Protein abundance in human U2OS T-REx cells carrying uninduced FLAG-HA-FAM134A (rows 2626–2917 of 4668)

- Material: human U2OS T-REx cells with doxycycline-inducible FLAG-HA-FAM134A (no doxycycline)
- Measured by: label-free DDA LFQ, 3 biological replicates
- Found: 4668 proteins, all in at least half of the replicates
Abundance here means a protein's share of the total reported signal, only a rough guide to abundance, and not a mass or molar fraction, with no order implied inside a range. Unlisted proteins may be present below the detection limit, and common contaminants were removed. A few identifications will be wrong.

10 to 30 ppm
- Aladin (AAAS)
- Lysophosphatidylserine lipase ABHD12 (ABHD12)
- Short-chain specific acyl-CoA dehydrogenase, mitochondrial (ACADS)
- Acylphosphatase-1 (ACYP1)
- Adhesion G protein-coupled receptor E5 (ADGRE5)
- 2-aminoethanethiol dioxygenase (ADO)
- Arf-GAP domain and FG repeat-containing protein 1 (AGFG1)
- LIM domain-containing protein ajuba (AJUBA)
- Aldehyde dehydrogenase family 16 member A1 (ALDH16A1)
- Anaphase-promoting complex subunit 7 (ANAPC7)
- Rabankyrin-5 (ANKFY1)
- AP-1 complex subunit sigma-1A (AP1S1)
- AP-2 complex subunit alpha-2 (AP2A2)
- Serine/threonine-protein kinase A-Raf (ARAF)
- Rho guanine nucleotide exchange factor 1 (ARHGEF1)
- Rho guanine nucleotide exchange factor 18 (ARHGEF18)
- AT-rich interactive domain-containing protein 1A (ARID1A)
- E3 ubiquitin-protein ligase ARIH1 (ARIH1)
- E3 ubiquitin-protein ligase ARIH2 (ARIH2)
- ADP-ribosylation factor-like protein 2 (ARL2)
- Histone chaperone ASF1A (ASF1A/ASF1B)
- Set1/Ash2 histone methyltransferase complex subunit ASH2 (ASH2L)
- Autophagy-related protein 9A (ATG9A)
- Sodium/potassium-transporting ATPase subunit alpha-2 (ATP1A2)
- V-type proton ATPase subunit F (ATP6V1F)
- BRISC and BRCA1-A complex member 1 (BABAM1)
- Basal cell adhesion molecule (BCAM)
- Bcl-2-like protein 13 (BCL2L13)
- Dual E2 ubiquitin-conjugating enzyme/E3 ubiquitin-protein ligase BIRC6 (BIRC6)
- BCL2/adenovirus E1B 19 kDa protein-interacting protein 2 (BNIP2)
- 18S rRNA (guanine-N(7))-methyltransferase (BUD23)
- Ester hydrolase C11orf54 (C11orf54)
- Calcium-binding and coiled-coil domain-containing protein 2 (CALCOCO2)
- Calcium/calmodulin-dependent protein kinase type IV (CAMK4)
- Mitochondrial potassium channel (CCDC51)
- Coiled-coil domain-containing protein 93 (CCDC93)
- Copper chaperone for superoxide dismutase (CCS)
- Serine/threonine-protein kinase MRCK beta (CDC42BPB)
- Cadherin-2 (CDH2)
- Mitochondrial tRNA methylthiotransferase CDK5RAP1 (CDK5RAP1)
- Centrosomal protein of 290 kDa (CEP290)
- Serine/threonine-protein kinase Chk1 (CHEK1)
- Charged multivesicular body protein 3 (CHMP3)
- Charged multivesicular body protein 7 (CHMP7)
- Chromatin accessibility complex protein 1 (CHRAC1)
- Chromosome transmission fidelity protein 18 homolog (CHTF18)
- Chromosome transmission fidelity protein 8 homolog (CHTF8)
- Lipid scramblase CLPTM1L (CLPTM1L)
- Clusterin (CLU)
- Cytochrome c oxidase assembly factor 7 (COA7)
- Conserved oligomeric Golgi complex subunit 1 (COG1)
- Collagen alpha-1(VI) chain (COL6A1)
- COP9 signalosome complex subunit 7b (COPS7B)
- 2-methoxy-6-polyprenyl-1,4-benzoquinol methylase, mitochondrial (COQ5)
- Ubiquinone biosynthesis monooxygenase COQ6, mitochondrial (COQ6)
- Cytochrome c oxidase assembly protein COX20, mitochondrial (COX20)
- Cleavage and polyadenylation specificity factor subunit 2 (CPSF2)
- Chondroitin sulfate proteoglycan 4 (CSPG4)
- Procathepsin L (CTSL)
- Homeobox protein cut-like 1 (CUX1)
- Dynactin subunit 5 (DCTN5)
- Putative ATP-dependent DNA helicase DDX12 (DDX12P/DDX11/DDX11L8)
- ATP-dependent RNA helicase DDX18 (DDX18)
- ATP-dependent RNA helicase DDX19B (DDX19B)
- ATP-dependent RNA helicase DDX24 (DDX24)
- Protein diaphanous homolog 3 (DIAPH3)
- Dynein axonemal heavy chain 6 (DNAH6)
- DnaJ homolog subfamily B member 5 (DNAJB5)
- DnaJ homolog subfamily C member 1 (DNAJC1)
- 2-(3-amino-3-carboxypropyl)histidine synthase subunit 2 (DPH2)
- Dihydropyrimidinase-related protein 4 (DPYSL4)
- tRNA-dihydrouridine(47) synthase [NAD(P)(+)]-like (DUS3L)
- Endothelin-converting enzyme 1 (ECE1)
- Very long chain fatty acid elongase 1 (ELOVL1)
- Beta-enolase (ENO3)
- Ephrin type-B receptor 2 (EPHB2)
- EPM2A-interacting protein 1 (EPM2AIP1)
- Epidermal growth factor receptor substrate 15 (EPS15)
- Exosome complex component CSL4 (EXOSC1)
- Exosome complex component RRP43 (EXOSC8)
- Protein phosphatase EYA3 (EYA3)
- Acyl-CoA (8-3)-desaturase (FADS1)
- Protein FAM3C (FAM3C)
- Protein FAM98A (FAM98A)
- Fanconi anemia group D2 protein (FANCD2)
- FAST kinase domain-containing protein 5, mitochondrial (FASTKD5)
- FAD synthase (FLAD1)
- Formin-binding protein 1-like (FNBP1L)
- Protein farnesyltransferase subunit beta (FNTB)
- Fibronectin type III and SPRY domain-containing protein 1 (FSD1)
- Frataxin, mitochondrial (FXN)
- Ras GTPase-activating protein-binding protein 2 (G3BP2)
- GA-binding protein alpha chain (GABPA)
- G antigen 2E (GAGE2E/GAGE12F/GAGE12I/…)
- Grancalcin (GCA)
- Intron Large complex component GCFC2 (GCFC2)
- ADP-ribosylation factor-binding protein GGA1 (GGA1)
- Golgi reassembly-stacking protein 2 (GORASP2)
- Golgi SNAP receptor complex member 2 (GOSR2)
- G patch domain-containing protein 8 (GPATCH8)
- Alanine aminotransferase 2 (GPT2)
- Beta-adrenergic receptor kinase 1 (GRK2)
- Gasdermin-E (GSDME)
- Histone H1.1 (H1-1)
- Holocytochrome c-type synthase (HCCS)
- Protein deacetylase HDAC6 (HDAC6)
- HEAT repeat-containing protein 6 (HEATR6)
- Beta-hexosaminidase subunit alpha (HEXA)
- Signal peptide peptidase (HM13)
- Abasic site processing protein HMCES (HMCES)
- Heme oxygenase 1 (HMOX1)
- Histone PARylation factor 1 (HPF1)
- Heat shock factor protein 1 (HSF1)
- Huntingtin-interacting protein K (HYPK)
- Protein Red (IK)
- Inositol polyphosphate-4-phosphatase type I A (INPP4A)
- Integrator complex subunit 11 (INTS11)
- E3 ubiquitin-protein ligase Itchy homolog (ITCH)
- Kynurenine--oxoglutarate transaminase 3 (KYAT3)
- Plastin-2 (LCP1)
- Galectin-related protein (LGALSL)
- LIM and cysteine-rich domains protein 1 (LMCD1)
- Lysophosphatidylcholine acyltransferase 1 (LPCAT1)
- Phosphatidate phosphatase LPIN1 (LPIN1)
- DISP complex protein LRCH3 (LRCH3)
- Leucine-rich repeat flightless-interacting protein 2 (LRRFIP2)
- Large subunit GTPase 1 homolog (LSG1)
- Protein LSM14 homolog B (LSM14B)
- Cell growth-regulating nucleolar protein (LYAR)
- Complex III assembly factor LYRM7 (LYRM7)
- ADP-ribose glycohydrolase MACROD1 (MACROD1)
- Microtubule-associated protein 1A (MAP1A)
- Microtubule-associated protein 9 (MAP9)
- Mapk-regulated corepressor-interacting protein 1 (MCRIP1)
- Mediator of RNA polymerase II transcription subunit 1 (MED1)
- Mediator of RNA polymerase II transcription subunit 12 (MED12)
- Mediator of RNA polymerase II transcription subunit 18 (MED18)
- Ribosome assembly protein METTL17, mitochondrial (METTL17)
- tRNA N(3)-cytidine methyltransferase METTL2A (METTL2A)
- [F-actin]-monooxygenase MICAL2 (MICAL2)
- MICOS complex subunit MIC10 (MICOS10)
- Mitochondrial intermediate peptidase (MIPEP)
- Cobalamin trafficking protein CblD (MMADHC)
- Protein MON2 homolog (MON2)
- Mortality factor 4-like protein 1 (MORF4L1)
- Mitochondrial pyruvate carrier 2 (MPC2)
- Methylthioribose-1-phosphate isomerase (MRI1)
- rRNA methyltransferase 1, mitochondrial (MRM1)
- Large ribosomal subunit protein uL10m (MRPL10)
- Large ribosomal subunit protein uL2m (MRPL2)
- Large ribosomal subunit protein bL20m (MRPL20)
- Large ribosomal subunit protein bL21m (MRPL21)
- Large ribosomal subunit protein uL30m (MRPL30)
- Large ribosomal subunit protein mL40 (MRPL40)
- Myocardin-related transcription factor B (MRTFB)
- RNA-binding protein Musashi homolog 2 (MSI2)
- Methionine synthase reductase (MTRR)
- Metaxin-1 (MTX1)
- Unconventional myosin-Va (MYO5A)
- Neurobeachin-like protein 2 (NBEAL2)
- Neural cell adhesion molecule 1 (NCAM1)
- Nicastrin (NCSTN)
- NADH dehydrogenase [ubiquinone] 1 alpha subcomplex subunit 10, mitochondrial (NDUFA10)
- NADH dehydrogenase [ubiquinone] 1 beta subcomplex subunit 4 (NDUFB4)
- NADH dehydrogenase [ubiquinone] flavoprotein 2, mitochondrial (NDUFV2)
- Adaptin ear-binding coat-associated protein 1 (NECAP1)
- Protein NEDD1 (NEDD1)
- Serine/threonine-protein kinase Nek9 (NEK9)
- Merlin (NF2)
- NF-kappa-B inhibitor epsilon (NFKBIE)
- NF-X1-type zinc finger protein NFXL1 (NFXL1)
- Nitric oxide-associated protein 1 (NOA1)
- Nucleolar protein 11 (NOL11)
- Glucocorticoid receptor (NR3C1)
- 5'-nucleotidase domain-containing protein 2 (NT5DC2)
- Nucleoporin NUP188 (NUP188)
- Origin recognition complex subunit 3 (ORC3)
- Origin recognition complex subunit 6 (ORC6)
- Oxysterol-binding protein-related protein 8 (OSBPL8)
- Osteoclast-stimulating factor 1 (OSTF1)
- RNA polymerase II-associated factor 1 homolog (PAF1)
- Protein PALS2 (PALS2)
- Protein mono-ADP-ribosyltransferase PARP4 (PARP4)
- Protein mono-ADP-ribosyltransferase PARP9 (PARP9)
- Protein PBDC1 (PBDC1)
- Programmed cell death protein 2 (PDCD2)
- Chronophin (PDXP)
- Peroxisomal biogenesis factor 3 (PEX3)
- Serine/threonine-protein phosphatase PGAM5, mitochondrial (PGAM5)
- Putative phospholipase B-like 2 (PLBD2)
- Pinin (PNN)
- DNA polymerase epsilon catalytic subunit A (POLE)
- DNA-directed RNA polymerase II subunit RPB4 (POLR2D)
- DNA-directed RNA polymerase II subunit RPB7 (POLR2G)
- DNA-directed RNA polymerases I, II, and III subunit RPABC5 (POLR2L)
- Protein O-mannose kinase (POMK)
- Peptidyl-prolyl cis-trans isomerase E (PPIE)
- Peptidyl-prolyl cis-trans isomerase-like 4 (PPIL4)
- Serine/threonine-protein phosphatase 6 regulatory subunit 1 (PPP6R1)
- Peptidylprolyl isomerase domain and WD repeat-containing protein 1 (PPWD1)
- 5'-AMP-activated protein kinase subunit beta-2 (PRKAB2)
- Interferon-inducible double-stranded RNA-dependent protein kinase activator A (PRKRA)
- Protein arginine N-methyltransferase 7 (PRMT7)
- Pre-mRNA-processing factor 6 (PRPF6)
- Proteasome assembly chaperone 1 (PSMG1)
- Proteasome assembly chaperone 3 (PSMG3)
- Partner of Y14 and mago (PYM1)
- Ras-related protein Rab-32 (RAB32)
- Ras-related protein Rab-3B (RAB3B)
- Ras-related protein Rab-5B (RAB5B)
- Rab GTPase-activating protein 1 (RABGAP1)
- Rab-like protein 6 (RABL6)
- RNA-binding protein 10 (RBM10)
- RNA-binding protein 38 (RBM38/RBM24)
- RNA 3'-terminal phosphate cyclase-like protein (RCL1)
- Riboflavin kinase (RFK)
- GTP-binding protein Rheb (RHEB)
- RAB7A-interacting MON1-CCZ1 complex subunit 1 (RIMOC1)
- E3 ubiquitin-protein ligase RNF181 (RNF181)
- mRNA-capping enzyme (RNGTT)
- RNA-binding protein RO60 (RO60)
- Ribonuclease P protein subunit p40 (RPP40)
- Ras-related GTP-binding protein C (RRAGC/RRAGD)
- RWD domain-containing protein 1 (RWDD1)
- SAC3 domain-containing protein 1 (SAC3D1)
- Serine--tRNA ligase, mitochondrial (SARS2)
- Retinoid-inducible serine carboxypeptidase (SCPEP1)
- Stromal cell-derived factor 2 (SDF2)
- 45 kDa calcium-binding protein (SDF4)
- Protein transport protein Sec61 subunit alpha isoform 1 (SEC61A1)
- Protein transport protein Sec61 subunit beta (SEC61B)
- Protein sel-1 homolog 1 (SEL1L)
- Small glutamine-rich tetratricopeptide repeat-containing protein beta (SGTB)
- Superkiller complex protein 3 (SKIC3)
- Mitochondrial ornithine transporter 1 (SLC25A15)
- Long-chain fatty acid transport protein 4 (SLC27A4)
- Survival of motor neuron-related-splicing factor 30 (SMNDC1)
- Sorting nexin-15 (SNX15)
- Sorting nexin-17 (SNX17)
- Sperm-associated antigen 7 (SPAG7)
- SRSF protein kinase 1 (SRPK1)
- Translocon-associated protein subunit beta (SSR2)
- Cohesin subunit SA-2 (STAG2)
- Syntaxin-3 (STX3)
- Syntaxin-binding protein 3 (STXBP3)
- Syntaxin-binding protein 6 (STXBP6)
- Small ubiquitin-related modifier 1 (SUMO1)
- Small ubiquitin-related modifier 3 (SUMO3)
- Tapasin (TAPBP)
- Threonine--tRNA ligase, mitochondrial (TARS2)
- TBC1 domain family member 1 (TBC1D1)
- Serine/threonine-protein kinase TBK1 (TBK1)
- Dimethyladenosine transferase 2, mitochondrial (TFB2M)
- Tuftelin-interacting protein 11 (TFIP11)
- THO complex subunit 3 (THOC3)
- Cytotoxic granule associated RNA binding protein TIA1 (TIA1)
- Transmembrane 9 superfamily member 4 (TM9SF4)
- Transmembrane protein 126A (TMEM126A)
- Thymosin beta-15B (TMSB15B/TMSB15A)
- Protein O-mannosyl-transferase TMTC3 (TMTC3)
- Protein disulfide-isomerase TMX3 (TMX3)
- Tumor necrosis factor receptor type 1-associated DEATH domain protein (TRADD)
- TRAF-type zinc finger domain-containing protein 1 (TRAFD1)
- Trafficking protein particle complex subunit 5 (TRAPPC5)
- TSC22 domain family protein 2 (TSC22D2)
- E3 ubiquitin-protein ligase TTC3 (TTC3)
- TELO2-interacting protein 2 (TTI2)
- Tuftelin (TUFT1)
- Speckle targeted PIP5K1A-regulated poly(A) polymerase (TUT1)
- UDP-N-acetylhexosamine pyrophosphorylase-like protein 1 (UAP1L1)
- Ubiquitin-associated and SH3 domain-containing protein B (UBASH3B)
- Ubiquitin-conjugating enzyme E2 Q1 (UBE2Q1)
- Ufm1-specific protease 2 (UFSP2)
- Uracil-DNA glycosylase (UNG)
- Regulator of nonsense transcripts 2 (UPF2)
- Ubiquitin carboxyl-terminal hydrolase 13 (USP13)
- Ubiquitin carboxyl-terminal hydrolase 3 (USP3)
- Vacuole membrane protein 1 (VMP1)
- Vacuolar protein sorting-associated protein 18 homolog (VPS18)
- Vacuolar protein-sorting-associated protein 25 (VPS25)
- WASH complex subunit 2A (WASHC2A/WASHC2C)
- WD repeat and FYVE domain-containing protein 1 (WDFY1)
- WD repeat-containing protein 26 (WDR26)
- WD repeat-containing protein 36 (WDR36)
- WD repeat-containing protein 48 (WDR48)
- 5'-3' exoribonuclease 1 (XRN1)
- Protein YIPF5 (YIPF5)
- ATP-dependent zinc metalloprotease YME1L1 (YME1L1)
- YTH domain-containing family protein 3 (YTHDF3)
- Zinc finger CCCH-type antiviral protein 1-like (ZC3HAV1L)
- Abscission/NoCut checkpoint regulator (ZFYVE19)
- Zinc finger protein 185 (ZNF185)